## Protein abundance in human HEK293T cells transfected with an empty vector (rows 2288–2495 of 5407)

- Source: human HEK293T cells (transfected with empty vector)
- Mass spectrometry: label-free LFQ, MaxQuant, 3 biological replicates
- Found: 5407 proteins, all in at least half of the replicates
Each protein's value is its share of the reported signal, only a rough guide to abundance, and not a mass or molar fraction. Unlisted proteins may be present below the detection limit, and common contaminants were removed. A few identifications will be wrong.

rank	gene	name	amount (ppm)
2288	NDUFAF4	NADH dehydrogenase [ubiquinone] 1 alpha subcomplex assembly factor 4	70
2289	UBE2T	Ubiquitin-conjugating enzyme E2 T	69
2290	TPD52L1	Tumor protein D53	69
2291	UTP6	U3 small nucleolar RNA-associated protein 6 homolog	69
2292	PRKRA	Interferon-inducible double-stranded RNA-dependent protein kinase activator A	69
2293	GNAI3	Guanine nucleotide-binding protein G(i) subunit alpha-3	69
2294	DDX54	ATP-dependent RNA helicase DDX54	69
2295	LSM14B	Protein LSM14 homolog B	69
2296	DERL1	Derlin-1	69
2297	CHAMP1	Chromosome alignment-maintaining phosphoprotein 1	69
2298	NUB1	NEDD8 ultimate buster 1	69
2299	EIF2B2	Translation initiation factor eIF2B subunit beta	69
2300	ECHDC1	Ethylmalonyl-CoA decarboxylase	69
2301	UBE2S	Ubiquitin-conjugating enzyme E2 S	69
2302	NAPA	Alpha-soluble NSF attachment protein	69
2303	EPN1	Epsin-1	69
2304	PDHX	Pyruvate dehydrogenase protein X component, mitochondrial	69
2305	PSMG2	Proteasome assembly chaperone 2	69
2306	PNO1	RNA-binding protein PNO1	69
2307	METTL1	tRNA (guanine-N(7)-)-methyltransferase	69
2308	YLPM1	YLP motif-containing protein 1	69
2309	CCDC117	Coiled-coil domain-containing protein 117	69
2310	LARS2	Leucine--tRNA ligase, mitochondrial	68
2311	GBA1	Lysosomal acid glucosylceramidase	68
2312	MRPL16	Large ribosomal subunit protein uL16m	68
2313	CAB39	Calcium-binding protein 39	68
2314	PDS5A	Sister chromatid cohesion protein PDS5 homolog A	68
2315	ANAPC7	Anaphase-promoting complex subunit 7	68
2316	SEC24C	Protein transport protein Sec24C	68
2317	CTR9	RNA polymerase-associated protein CTR9 homolog	68
2318	NIPSNAP3A	Protein NipSnap homolog 3A	68
2319	PPIE	Peptidyl-prolyl cis-trans isomerase E	68
2320	UBR7	Putative E3 ubiquitin-protein ligase UBR7	68
2321	RAD23A	UV excision repair protein RAD23 homolog A	68
2322	PPP1CC	Serine/threonine-protein phosphatase PP1-gamma catalytic subunit	68
2323	CWC22	Pre-mRNA-splicing factor CWC22 homolog	68
2324	RBM6	RNA-binding protein 6	68
2325	SAR1B	Small COPII coat GTPase SAR1B	68
2326	SLC25A22	Mitochondrial glutamate carrier 1	68
2327	TM2D3	TM2 domain-containing protein 3	68
2328	NOL6	Nucleolar protein 6	67
2329	NAGLU	Alpha-N-acetylglucosaminidase	67
2330	TBL2	Transducin beta-like protein 2	67
2331	ALDH1A2	Retinal dehydrogenase 2	67
2332	KRI1	Protein KRI1 homolog	67
2333	CPVL	Probable serine carboxypeptidase CPVL	67
2334	DCTN4	Dynactin subunit 4	67
2335	GMNN	Geminin	67
2336	KIF4A	Chromosome-associated kinesin KIF4A	67
2337	OGT	UDP-N-acetylglucosamine--peptide N-acetylglucosaminyltransferase 110 kDa subunit	67
2338	ATP6V1F	V-type proton ATPase subunit F	67
2339	MVD	Diphosphomevalonate decarboxylase	67
2340	TTC9C	Tetratricopeptide repeat protein 9C	67
2341	MACROD1	ADP-ribose glycohydrolase MACROD1	67
2342	FOXC1	Forkhead box protein C1	67
2343	HSD17B11	Estradiol 17-beta-dehydrogenase 11	67
2344	S100A13	Protein S100-A13	67
2345	PITHD1	PITH domain-containing protein 1	67
2346	MRPS30	Large ribosomal subunit protein mL65	67
2347	STRN3	Striatin-3	67
2348	BCAT2	Branched-chain-amino-acid aminotransferase, mitochondrial	67
2349	CWF19L1	CWF19-like protein 1	67
2350	PRIM1	DNA primase small subunit	67
2351	PIR	Pirin	67
2352	KLC1	Kinesin light chain 1	67
2353	ZPR1	Zinc finger protein ZPR1	67
2354	ANXA11	Annexin A11	67
2355	BOD1L1	Biorientation of chromosomes in cell division protein 1-like 1	67
2356	ELP1	Elongator complex protein 1	67
2357	CLASP2	CLIP-associating protein 2	66
2358	PEX11B	Peroxisomal membrane protein 11B	66
2359	COMMD5	COMM domain-containing protein 5	66
2360	PRMT3	Protein arginine N-methyltransferase 3	66
2361	SRPRA	Signal recognition particle receptor subunit alpha	66
2362	NELFA	Negative elongation factor A	66
2363	CD2AP	CD2-associated protein	66
2364	CLUH	Clustered mitochondria protein homolog	66
2365	MRPS7	Small ribosomal subunit protein uS7m	66
2366	TATDN1	Deoxyribonuclease TATDN1	66
2367	MDN1	Midasin	66
2368	SLC25A17	Peroxisomal membrane protein PMP34	66
2369	CUL2	Cullin-2	66
2370	RAB3GAP1	Rab3 GTPase-activating protein catalytic subunit	66
2371	ABRAXAS2	BRISC complex subunit Abraxas 2	66
2372	EIF2AK2	Interferon-induced, double-stranded RNA-activated protein kinase	66
2373	LRBA	Lipopolysaccharide-responsive and beige-like anchor protein	65
2374	STAT3	Signal transducer and activator of transcription 3	65
2375	ACAA1	3-ketoacyl-CoA thiolase, peroxisomal	65
2376	CLGN	Calmegin	65
2377	POGLUT3	Protein O-glucosyltransferase 3	65
2378	NFU1	NFU1 iron-sulfur cluster scaffold homolog, mitochondrial	65
2379	LPCAT1	Lysophosphatidylcholine acyltransferase 1	65
2380	SLC4A1AP	Kanadaptin	65
2381	VPS45	Vacuolar protein sorting-associated protein 45	65
2382	TMEM106B	Transmembrane protein 106B	65
2383	CHID1	Chitinase domain-containing protein 1	65
2384	CLN6	Ceroid-lipofuscinosis neuronal protein 6	65
2385	TSC22D2	TSC22 domain family protein 2	65
2386	NDC1	Nucleoporin NDC1	65
2387	POLDIP2	Polymerase delta-interacting protein 2	65
2388	ABT1	Activator of basal transcription 1	65
2389	PPIG	Peptidyl-prolyl cis-trans isomerase G	65
2390	COMMD3	COMM domain-containing protein 3	65
2391	EPS15L1	Epidermal growth factor receptor substrate 15-like 1	65
2392	ATP6V0A2	V-type proton ATPase 116 kDa subunit a 2	65
2393	ELMO2	Engulfment and cell motility protein 2	65
2394	ORC3	Origin recognition complex subunit 3	65
2395	WDR46	WD repeat-containing protein 46	65
2396	COQ8A	Atypical kinase COQ8A, mitochondrial	65
2397	ACYP1	Acylphosphatase-1	64
2398	FAM120A	Constitutive coactivator of PPAR-gamma-like protein 1	64
2399	COA7	Cytochrome c oxidase assembly factor 7	64
2400	GPD2	Glycerol-3-phosphate dehydrogenase, mitochondrial	64
2401	PDCD6	Programmed cell death protein 6	64
2402	MRPS23	Small ribosomal subunit protein mS23	64
2403	YTHDF3	YTH domain-containing family protein 3	64
2404	NADK2	NAD kinase 2, mitochondrial	64
2405	BAIAP2L1	BAR/IMD domain-containing adapter protein 2-like 1	64
2406	ATP5MJ	ATP synthase F(0) complex subunit j, mitochondrial	64
2407	TMEM192	Transmembrane protein 192	64
2408	AK3	GTP:AMP phosphotransferase AK3, mitochondrial	64
2409	ALDH3A2	Aldehyde dehydrogenase family 3 member A2	64
2410	KDELR1	ER lumen protein-retaining receptor 1	64
2411	VPS4A	Vacuolar protein sorting-associated protein 4A	64
2412	ATL3	Atlastin-3	64
2413	MTFP1	Mitochondrial fission process protein 1	64
2414	KDM1A	Lysine-specific histone demethylase 1A	64
2415	UCK2	Uridine-cytidine kinase 2	64
2416	NDUFB5	NADH dehydrogenase [ubiquinone] 1 beta subcomplex subunit 5, mitochondrial	64
2417	NDUFS5	NADH dehydrogenase [ubiquinone] iron-sulfur protein 5	64
2418	THOC5	THO complex subunit 5	64
2419	AGO2	Protein argonaute-2	64
2420	CCDC6	Coiled-coil domain-containing protein 6	64
2421	ILK	Scaffold protein ILK	64
2422	PRKAB1	5'-AMP-activated protein kinase subunit beta-1	63
2423	KLHDC4	Kelch domain-containing protein 4	63
2424	CSNK1A1/CSNK1A1L	Casein kinase I isoform alpha	63
2425	TIA1	Cytotoxic granule associated RNA binding protein TIA1	63
2426	BDH2	Dehydrogenase/reductase SDR family member 6	63
2427	TRMT1	tRNA (guanine(26)-N(2))-dimethyltransferase	63
2428	KNTC1	Kinetochore-associated protein 1	63
2429	CEP43	Centrosomal protein 43	63
2430	ZGPAT	Zinc finger CCCH-type with G patch domain-containing protein	63
2431	EIF2B4	Translation initiation factor eIF2B subunit delta	63
2432	ALDH16A1	Aldehyde dehydrogenase family 16 member A1	63
2433	PRKAR1A	cAMP-dependent protein kinase type I-alpha regulatory subunit	63
2434	DBR1	Lariat debranching enzyme	63
2435	PRC1	Protein regulator of cytokinesis 1	63
2436	FAH	Fumarylacetoacetase	63
2437	AAGAB	Alpha- and gamma-adaptin-binding protein p34	63
2438	MRRF	Ribosome-recycling factor, mitochondrial	63
2439	LZIC	Protein LZIC	63
2440	NMD3	60S ribosomal export protein NMD3	63
2441	LIG1	DNA ligase 1	63
2442	SNX27	Sorting nexin-27	63
2443	TIMM17B	Mitochondrial import inner membrane translocase subunit Tim17-B	63
2444	PALLD	Palladin	63
2445	AKAP8	A-kinase anchor protein 8	63
2446	C11orf68	UPF0696 protein C11orf68	62
2447	CTH	Cystathionine gamma-lyase	62
2448	TSSC4	U5 small nuclear ribonucleoprotein TSSC4	62
2449	ZNF503	Zinc finger protein 503	62
2450	REXO2	Oligoribonuclease, mitochondrial	62
2451	ITGB1	Integrin beta-1	62
2452	FDX1	Adrenodoxin, mitochondrial	62
2453	UNC45A	Protein unc-45 homolog A	62
2454	PAIP1	Polyadenylate-binding protein-interacting protein 1	62
2455	AARS2	Alanine--tRNA ligase, mitochondrial	62
2456	IRGQ	Immunity-related GTPase family Q protein	62
2457	NCAPD3	Condensin-2 complex subunit D3	62
2458	IRF2BP1	Interferon regulatory factor 2-binding protein 1	62
2459	LRCH2	Leucine-rich repeat and calponin homology domain-containing protein 2	62
2460	SNX15	Sorting nexin-15	62
2461	FXN	Frataxin, mitochondrial	62
2462	GLYR1	Cytokine-like nuclear factor N-PAC	62
2463	CD47	Leukocyte surface antigen CD47	62
2464	SUMF2	Inactive C-alpha-formylglycine-generating enzyme 2	62
2465	DPF2	Zinc finger protein ubi-d4	62
2466	SCRIB	Protein scribble homolog	62
2467	PDCL3	Phosducin-like protein 3	61
2468	NPC1	NPC intracellular cholesterol transporter 1	61
2469	MBNL1	Muscleblind-like protein 1	61
2470	SESN2	Sestrin-2	61
2471	WDR4	tRNA (guanine-N(7)-)-methyltransferase non-catalytic subunit WDR4	61
2472	SHPK	Sedoheptulokinase	61
2473	CPSF2	Cleavage and polyadenylation specificity factor subunit 2	61
2474	HP1BP3	Heterochromatin protein 1-binding protein 3	61
2475	MRPL40	Large ribosomal subunit protein mL40	61
2476	PAPOLA	Poly(A) polymerase alpha	61
2477	CNOT1	CCR4-NOT transcription complex subunit 1	61
2478	ALKBH5	RNA demethylase ALKBH5	61
2479	NIBAN2	Protein Niban 2	61
2480	PAK1IP1	p21-activated protein kinase-interacting protein 1	61
2481	UGDH	UDP-glucose 6-dehydrogenase	61
2482	CDK4	Cyclin-dependent kinase 4	61
2483	PREB	Guanine nucleotide-exchange factor SEC12	61
2484	CKS1B	Cyclin-dependent kinases regulatory subunit 1	61
2485	STAT1	Signal transducer and activator of transcription 1-alpha/beta	61
2486	MTERF4	Transcription termination factor 4, mitochondrial	61
2487	PCK2	Phosphoenolpyruvate carboxykinase [GTP], mitochondrial	61
2488	SIKE1	Suppressor of IKBKE 1	61
2489	ACOT9	Acyl-coenzyme A thioesterase 9, mitochondrial	61
2490	MRPL48	Large ribosomal subunit protein mL48	61
2491	NDUFS4	NADH dehydrogenase [ubiquinone] iron-sulfur protein 4, mitochondrial	61
2492	SUPV3L1	ATP-dependent RNA helicase SUPV3L1, mitochondrial	61
2493	NDUFV2	NADH dehydrogenase [ubiquinone] flavoprotein 2, mitochondrial	61
2494	PPM1B	Protein phosphatase 1B	61
2495	MRPL39	Large ribosomal subunit protein mL39	60